# 4-(Trimethylammonio)but-2-enoic acid

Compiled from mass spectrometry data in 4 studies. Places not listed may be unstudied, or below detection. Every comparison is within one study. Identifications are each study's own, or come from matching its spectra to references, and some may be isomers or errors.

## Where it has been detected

- macrophages (Mus musculus) | 1 study
- blood serum (Mus musculus) | 1 study
- CD8+ T cells (Mus musculus) | 1 study
- cultured cells (Trypanosoma brucei brucei) | 1 study